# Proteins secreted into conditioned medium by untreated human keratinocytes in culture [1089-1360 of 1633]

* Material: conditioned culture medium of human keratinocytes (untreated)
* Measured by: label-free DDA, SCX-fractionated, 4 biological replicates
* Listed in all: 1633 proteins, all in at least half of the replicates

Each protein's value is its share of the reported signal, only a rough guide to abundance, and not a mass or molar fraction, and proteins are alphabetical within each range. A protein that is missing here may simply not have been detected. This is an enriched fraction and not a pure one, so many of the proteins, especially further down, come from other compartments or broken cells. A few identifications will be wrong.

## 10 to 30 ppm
gene	protein	known location
ABI1	Abl interactor 1	cytoplasm and nucleus
ACO1	Cytoplasmic aconitate hydratase	cytoplasm and cytosol
ADA	Adenosine deaminase	cell membrane and cell junction
AFDN	Afadin	cell junction and adherens junction
AGA	N(4)-(beta-N-acetylglucosaminyl)-L-asparaginase	lysosome
ALDH16A1	Aldehyde dehydrogenase family 16 member A1	
ALDH1A3	Retinaldehyde dehydrogenase 3	cytoplasm
AP1M1	AP-1 complex subunit mu-1	Golgi and cytoplasmic vesicle
APRT	Adenine phosphoribosyltransferase	cytoplasm
ARG1	Arginase-1	cytoplasm and cytoplasmic granule
ARMT1	Damage-control phosphatase ARMT1	
ARPC5L	Actin-related protein 2/3 complex subunit 5-like protein	cytoplasm and cytoskeleton
ATP6V1B2	V-type proton ATPase subunit B, brain isoform	apical cell membrane and melanosome
B4GAT1	Beta-1,4-glucuronyltransferase 1	Golgi
BCAT1	Branched-chain-amino-acid aminotransferase, cytosolic	cytoplasm
BPGM	Bisphosphoglycerate mutase	
BSG	Basigin	melanosome and cell membrane
CAPNS1	Calpain small subunit 1	cytoplasm and cell membrane
CBX5	Chromobox protein homolog 5	nucleus and chromosome
CCDC124	Coiled-coil domain-containing protein 124	cytoplasm and cytoskeleton
CCDC25	Coiled-coil domain-containing protein 25	cell membrane and endomembrane system
CD81	CD81 antigen	cell membrane and basolateral cell membrane
CETN2	Centrin-2	cytoplasm and cytoskeleton
CHMP4A	Charged multivesicular body protein 4a	cytoplasmic vesicle membrane and late endosome membrane
CKMT1A	Creatine kinase U-type, mitochondrial	mitochondrion
CLSTN3	Calsyntenin-3	postsynaptic cell membrane and endoplasmic reticulum
CNN3	Calponin-3	
COL1A2	Collagen alpha-2(I) chain	secreted and extracellular space
COL5A2	Collagen alpha-2(V) chain	secreted and extracellular space
COPS2	COP9 signalosome complex subunit 2	cytoplasm and nucleus
CPNE1	Copine-1	nucleus and cytoplasm
CPOX	Oxygen-dependent coproporphyrinogen-III oxidase, mitochondrial	mitochondrion
CRTAP	Cartilage-associated protein	secreted and extracellular space
CYB5R2	NADH-cytochrome b5 reductase 2	
CZIB	CXXC motif containing zinc binding protein	
DCUN1D1	DCN1-like protein 1	nucleus and cytoplasm
DNAJC8	DnaJ homolog subfamily C member 8	nucleus
DNM1L	Dynamin-1-like protein	cytoplasm and cytosol
DTD1	D-aminoacyl-tRNA deacylase 1	nucleus and cytoplasm
DUT	Deoxyuridine 5'-triphosphate nucleotidohydrolase, mitochondrial	nucleus and mitochondrion
ECHS1	Enoyl-CoA hydratase, mitochondrial	mitochondrion
EDN1	Endothelin-1	secreted
EFTUD2	116 kDa U5 small nuclear ribonucleoprotein component	nucleus
EHD1	EH domain-containing protein 1	recycling endosome membrane and early endosome membrane
EIF3F	Eukaryotic translation initiation factor 3 subunit F	cytoplasm
EIF5	Eukaryotic translation initiation factor 5	cytoplasm
ENOPH1	Enolase-phosphatase E1	cytoplasm and nucleus
EPHB3	Ephrin type-B receptor 3	cell membrane and cell projection
FAHD1	Oxaloacetate tautomerase FAHD1, mitochondrial	mitochondrion and cytoplasm
FARSA	Phenylalanine--tRNA ligase alpha subunit	cytoplasm
FARSB	Phenylalanine--tRNA ligase beta subunit	cytoplasm
FBLN2	Fibulin-2	secreted and extracellular space
FERMT1	Fermitin family homolog 1	cytoplasm and cytoskeleton
FLG2	Filaggrin-2	cytoplasm and cytoplasmic granule
FLII	Protein flightless-1 homolog	nucleus and cytoplasm
FTL	Ferritin light chain	cytoplasmic vesicle and autophagosome
GALNS	N-acetylgalactosamine-6-sulfatase	lysosome
GALNT3	Polypeptide N-acetylgalactosaminyltransferase 3	Golgi
GATD3	Glutamine amidotransferase-like class 1 domain-containing protein 3, mitochondrial	mitochondrion
GSR	Glutathione reductase, mitochondrial	mitochondrion and cytoplasm
GUK1	Guanylate kinase	photoreceptor inner segment and cytoplasm
HDLBP	Vigilin	cytoplasm and nucleus
HIBADH	3-hydroxyisobutyrate dehydrogenase, mitochondrial	mitochondrion
HNRNPR	Heterogeneous nuclear ribonucleoprotein R	nucleus and microsome
HNRNPU	Heterogeneous nuclear ribonucleoprotein U	nucleus and chromosome
IAH1	Isoamyl acetate-hydrolyzing esterase 1 homolog	
IARS2	Isoleucine--tRNA ligase, mitochondrial	mitochondrion
IDS	Iduronate 2-sulfatase	lysosome
IGSF3	Immunoglobulin superfamily member 3	membrane
IL1R2	Interleukin-1 receptor type 2	secreted and cell membrane
IMPA1	Inositol monophosphatase 1	cytoplasm
IMPDH2	Inosine-5'-monophosphate dehydrogenase 2	cytoplasm and nucleus
IRF6	Interferon regulatory factor 6	nucleus and cytoplasm
IST1	IST1 homolog	cytoplasmic vesicle and cytoplasm
KITLG	Kit ligand	cell membrane and cytoplasm
LAMP2	Lysosome-associated membrane glycoprotein 2	lysosome and endosome membrane
LARS1	Leucine--tRNA ligase, cytoplasmic	cytoplasm
LMNB1	Lamin-B1	nucleus
LPP	Lipoma-preferred partner	nucleus and cytoplasm
LRPPRC	Leucine-rich PPR motif-containing protein, mitochondrial	mitochondrion and nucleus
MATN3	Matrilin-3	secreted
MATR3	Matrin-3	nucleus
ME2	NAD-dependent malic enzyme, mitochondrial	mitochondrion
MINPP1	Multiple inositol polyphosphate phosphatase 1	endoplasmic reticulum and secreted
MSLN	Mesothelin	cell membrane and Golgi
NAA10	N-alpha-acetyltransferase 10	cytoplasm and nucleus
NAA15	N-alpha-acetyltransferase 15, NatA auxiliary subunit	cytoplasm and nucleus
NAE1	NEDD8-activating enzyme E1 regulatory subunit	cell membrane
NAGA	Alpha-N-acetylgalactosaminidase	lysosome
NANS	N-acetylneuraminate-9-phosphate synthase	
NCCRP1	F-box only protein 50	cytoplasm
NCKAP1	Nck-associated protein 1	cell membrane and cell projection
NEU1	Sialidase-1	lysosome and cell membrane
NID1	Nidogen-1	secreted and extracellular space
NT5DC1	5'-nucleotidase domain-containing protein 1	
NUDT1	Oxidized purine nucleoside triphosphate hydrolase	cytoplasm and cytosol
NUDT21	Cleavage and polyadenylation specificity factor subunit 5	nucleus and cytoplasm
OAT	Ornithine aminotransferase, mitochondrial	mitochondrion
OSMR	Oncostatin-M-specific receptor subunit beta	membrane
PAIP1	Polyadenylate-binding protein-interacting protein 1	cytoplasm
PBDC1	Protein PBDC1	
PDCD1LG2	Programmed cell death 1 ligand 2	secreted and endomembrane system
PDCD5	Programmed cell death protein 5	
PDCL3	Phosducin-like protein 3	cytoplasm and perinuclear region
PDGFC	Platelet-derived growth factor C	cytoplasm and cytosol
PDLIM4	PDZ and LIM domain protein 4	cytoplasm and cytoskeleton
PFKP	ATP-dependent 6-phosphofructokinase, platelet type	cytoplasm
PGLYRP4	Peptidoglycan recognition protein 4	secreted
PICALM	Phosphatidylinositol-binding clathrin assembly protein	cell membrane and membrane
PLA2G15	Lysosomal phospholipase A and acyltransferase	lysosome and secreted
POFUT1	GDP-fucose protein O-fucosyltransferase 1	endoplasmic reticulum
PPIH	Peptidyl-prolyl cis-trans isomerase H	nucleus and cytoplasm
PPIL3	Peptidyl-prolyl cis-trans isomerase-like 3	
PPM1G	Protein phosphatase 1G	cytoplasm and membrane
PPP1R12A	Protein phosphatase 1 regulatory subunit 12A	cytoplasm and cytoskeleton
PPP1R2/PPP1R2B	Protein phosphatase inhibitor 2	
PPP4C	Serine/threonine-protein phosphatase 4 catalytic subunit	cytoplasm and nucleus
PPP6C	Serine/threonine-protein phosphatase 6 catalytic subunit	mitochondrion and cytoplasm
PRKACA	cAMP-dependent protein kinase catalytic subunit alpha	cytoplasm and cell membrane
PRKAR2A	cAMP-dependent protein kinase type II-alpha regulatory subunit	cytoplasm and cell membrane
PRPF19	Pre-mRNA-processing factor 19	nucleus and nucleoplasm
PSG3	Pregnancy-specific beta-1-glycoprotein 3	secreted
PTMS	Parathymosin	
PURB	Transcriptional regulator protein Pur-beta	nucleus
PYM1	Partner of Y14 and mago	cytoplasm and nucleus
QARS1	Glutamine--tRNA ligase	cytoplasm and cytosol
RAB1A	Ras-related protein Rab-1A	Golgi and endoplasmic reticulum
RAB2A/RAB2B	Ras-related protein Rab-2A	endoplasmic reticulum and melanosome
RAB7A	Ras-related protein Rab-7a	cytoplasmic vesicle and phagosome membrane
RAC1/RAC3/RAC2	Ras-related C3 botulinum toxin substrate 1	cell membrane and melanosome
RALA	Ras-related protein Ral-A	cell membrane and cleavage furrow
RANBP3	Ran-binding protein 3	cytoplasm and nucleus
RBP1	Retinol-binding protein 1	cytoplasm and lipid droplet
RGMB	Repulsive guidance molecule B	cell membrane and membrane raft
RPL14	Large ribosomal subunit protein eL14	cytoplasm
RPL19	Large ribosomal subunit protein eL19	cytoplasm
RPL22	Large ribosomal subunit protein eL22	cytoplasm
RPL28	Large ribosomal subunit protein eL28	cytoplasm
RPL3	Large ribosomal subunit protein uL3	nucleus and nucleolus
RPL7A	Large ribosomal subunit protein eL8	cytoplasm
RPS17	Small ribosomal subunit protein eS17	cytoplasm and nucleus
RPS23	Small ribosomal subunit protein uS12	cytoplasm and cytosol
RTCB	RNA-splicing ligase RtcB homolog	nucleus and cytoplasm
RTN4R	Reticulon-4 receptor	cell membrane and membrane raft
SCFD1	Sec1 family domain-containing protein 1	cytoplasm and endoplasmic reticulum
SDC2	Syndecan-2	membrane
SDCBP	Syntenin-1	cell junction and focal adhesion
SDK2	Protein sidekick-2	cell membrane and synapse
SEC24C	Protein transport protein Sec24C	cytoplasmic vesicle and copii-coated vesicle membrane
SEPHS1	Selenide, water dikinase 1	cell membrane and nucleus
SEPTIN8	Septin-8	cytoplasm and cytoskeleton
SF3A2	Splicing factor 3A subunit 2	nucleus
SMS	Spermine synthase	
SNX3	Sorting nexin-3	early endosome and cytoplasmic vesicle
SORL1	Sortilin-related receptor	Golgi and endosome membrane
SPAG9	C-Jun-amino-terminal kinase-interacting protein 4	cytoplasm and perinuclear region
SPTBN2	Spectrin beta chain, non-erythrocytic 2	cytoplasm and cytoskeleton
SRSF2	Serine/arginine-rich splicing factor 2	nucleus and nucleoplasm
STAMBP	STAM-binding protein	nucleus and membrane
STAT3	Signal transducer and activator of transcription 3	cytoplasm and nucleus
STK24	Serine/threonine-protein kinase 24	cytoplasm and nucleus
SULT2B1	Sulfotransferase 2B1	cytoplasm and cytosol
SUMF2	Inactive C-alpha-formylglycine-generating enzyme 2	endoplasmic reticulum
SUMO1	Small ubiquitin-related modifier 1	nucleus and cytoplasm
TATDN1	Deoxyribonuclease TATDN1	nucleus
TBL1XR1	F-box-like/WD repeat-containing protein TBL1XR1	nucleus
TFG	Protein TFG	endoplasmic reticulum
TGOLN2	Trans-Golgi network integral membrane protein 2	cell membrane and Golgi
TMA7	Translation machinery-associated protein 7	
TMPO	Lamina-associated polypeptide 2, isoforms beta/gamma	nucleus and cytoplasm
TNFRSF6B	Tumor necrosis factor receptor superfamily member 6B	secreted
TNPO1	Transportin-1	cytoplasm and nucleus
TOR1B	Torsin-1B	endoplasmic reticulum and nucleus
TPMT	Thiopurine S-methyltransferase	cytoplasm
TRIM16	Tripartite motif-containing protein 16	cytoplasm
TUBB6	Tubulin beta-6 chain	cytoplasm and cytoskeleton
UBAP2L	Ubiquitin-associated protein 2-like	nucleus and chromosome
UCHL3	Ubiquitin carboxyl-terminal hydrolase isozyme L3	cytoplasm
USP15	Ubiquitin carboxyl-terminal hydrolase 15	cytoplasm and nucleus
USP9X	Ubiquitin carboxyl-terminal hydrolase 9X	cytoplasm and cytosol
VAPA	Vesicle-associated membrane protein-associated protein A	endoplasmic reticulum and cell membrane
VASP	Vasodilator-stimulated phosphoprotein	cytoplasm and cytoskeleton
VLDLR	Very low-density lipoprotein receptor	cell membrane and membrane
XYLT2	Xylosyltransferase 2	Golgi and secreted
ZNF207	BUB3-interacting and GLEBS motif-containing protein ZNF207	nucleus and chromosome

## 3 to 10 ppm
symbol	name	known location
AASDHPPT	L-aminoadipate-semialdehyde dehydrogenase-phosphopantetheinyl transferase	cytoplasm and cytosol
ABHD14B	Putative protein-lysine deacylase ABHD14B	cytoplasm and nucleus
ACSS2	Acetyl-coenzyme A synthetase, cytoplasmic	cytoplasm and cytosol
AGL	Glycogen debranching enzyme	cytoplasm
AP1G1	AP-1 complex subunit gamma-1	Golgi and cytoplasmic vesicle
ARIH1	E3 ubiquitin-protein ligase ARIH1	cytoplasm and nucleus
ASNS	Asparagine synthetase [glutamine-hydrolyzing]	
BCAT2	Branched-chain-amino-acid aminotransferase, mitochondrial	mitochondrion
BGN	Biglycan	secreted and extracellular space
CALM3/CALM2/CALM1	Calmodulin-3	cytoplasm and cytoskeleton
CARHSP1	Calcium-regulated heat-stable protein 1	cytoplasm and p-body
CAT	Catalase	peroxisome
CCDC146	Coiled-coil domain-containing protein 146	cytoplasm and cytoskeleton
CCDC6	Coiled-coil domain-containing protein 6	cytoplasm and cytoskeleton
CDK6	Cyclin-dependent kinase 6	cytoplasm and nucleus
CDSN	Corneodesmosin	secreted
CHID1	Chitinase domain-containing protein 1	secreted and lysosome
CIAO1	Probable cytosolic iron-sulfur protein assembly protein CIAO1	cytoplasm
CKAP5	Cytoskeleton-associated protein 5	cytoplasm and cytoskeleton
COL4A1/COL4A5	Collagen alpha-1(IV) chain	secreted and extracellular space
CPNE3	Copine-3	nucleus and cytoplasm
CRYAB	Alpha-crystallin B chain	cytoplasm and nucleus
CSDE1	Cold shock domain-containing protein E1	cytoplasm and stress granule
CUL3	Cullin-3	nucleus and Golgi
DDX17	Probable ATP-dependent RNA helicase DDX17	nucleus and nucleolus
DKC1	H/ACA ribonucleoprotein complex subunit DKC1	nucleus and nucleolus
DLG1	Disks large homolog 1	cell membrane and basolateral cell membrane
DNAJC9	DnaJ homolog subfamily C member 9	nucleus and cytoplasm
EIF1/EIF1B	Eukaryotic translation initiation factor 1	cytoplasm
EPS15L1	Epidermal growth factor receptor substrate 15-like 1	cell membrane and nucleus
F3	Tissue factor	membrane and secreted
FRAS1	Extracellular matrix organizing protein FRAS1	cell membrane
GBA1	Lysosomal acid glucosylceramidase	lysosome
GCLM	Glutamate--cysteine ligase regulatory subunit	
GLB1	Beta-galactosidase	lysosome and cytoplasm
GLTP	Glycolipid transfer protein	cytoplasm
GMFB	Glia maturation factor beta	
GNPNAT1	Glucosamine 6-phosphate N-acetyltransferase	Golgi and endosome membrane
HSPA2	Heat shock-related 70 kDa protein 2	cytoplasm and cytoskeleton
IL20	Interleukin-20	secreted
LRRFIP2	Leucine-rich repeat flightless-interacting protein 2	
LYPLA1	Acyl-protein thioesterase 1	cytoplasm and cell membrane
MCTS1	Malignant T-cell-amplified sequence 1	cytoplasm
MIX23	Protein MIX23	
MOB1A/MOB1B	MOB kinase activator 1A	
MTDH	Protein LYRIC	endoplasmic reticulum and nucleus
MTHFD1	C-1-tetrahydrofolate synthase, cytoplasmic	cytoplasm
NOLC1	Nucleolar and coiled-body phosphoprotein 1	nucleus and nucleolus
NPLOC4	Nuclear protein localization protein 4 homolog	cytoplasm and cytosol
NT5C2	Cytosolic purine 5'-nucleotidase	cytoplasm and cytosol
P4HA2	Prolyl 4-hydroxylase subunit alpha-2	endoplasmic reticulum
PARVA	Alpha-parvin	cell junction and focal adhesion
PAWR	PRKC apoptosis WT1 regulator protein	cytoplasm and nucleus
PDLIM7	PDZ and LIM domain protein 7	cytoplasm and cytoskeleton
PGP	Glycerol-3-phosphate phosphatase	
PHGDH	D-3-phosphoglycerate dehydrogenase	
PLAA	Phospholipase A-2-activating protein	nucleus and cytoplasm
PLCD1	1-phosphatidylinositol 4,5-bisphosphate phosphodiesterase delta-1	
PLXNB1	Plexin-B1	cell membrane and secreted
PPCS	Phosphopantothenate--cysteine ligase	
RAB6A/RAB6B	Ras-related protein Rab-6A	Golgi and cytoplasmic vesicle
RAP1GDS1	Rap1 GTPase-GDP dissociation stimulator 1	cytoplasm and cytosol
RPL18	Large ribosomal subunit protein eL18	cytoplasm and cytosol
RPL26/RPL26L1	Large ribosomal subunit protein uL24	cytoplasm
RPL4	Large ribosomal subunit protein uL4	cytoplasm
RPS15A	Small ribosomal subunit protein uS8	cytoplasm and nucleus
RPS19	Small ribosomal subunit protein eS19	cytoplasm and nucleus
RPS3A	Small ribosomal subunit protein eS1	cytoplasm and nucleus
RPS5	Small ribosomal subunit protein uS7	cytoplasm and nucleus
RPS8	Small ribosomal subunit protein eS8	cytoplasm and membrane
SAA1/SAA2	Serum amyloid A-1 protein	secreted
SCRN2	Secernin-2	
SEC23B	Protein transport protein Sec23B	cytoplasmic vesicle and copii-coated vesicle membrane
SERPINB4	Serpin B4	cytoplasm
SERPINI1	Neuroserpin	secreted and cytoplasmic vesicle
SGTA	Small glutamine-rich tetratricopeptide repeat-containing protein alpha	cytoplasm and nucleus
SNRPD1	Small nuclear ribonucleoprotein Sm D1	cytoplasm and cytosol
SNX12	Sorting nexin-12	membrane
SNX2	Sorting nexin-2	early endosome membrane and cell projection
SUPT16H	FACT complex subunit SPT16	nucleus and chromosome
TJP2	Tight junction protein 2	cell junction and adherens junction
TSKU	Tsukushi	secreted
TXLNA	Alpha-taxilin	
UBA6	Ubiquitin-like modifier-activating enzyme 6	
UBLCP1	Ubiquitin-like domain-containing CTD phosphatase 1	nucleus
VPS4B	Vacuolar protein sorting-associated protein 4B	late endosome membrane
XPOT	Exportin-T	nucleus and cytoplasm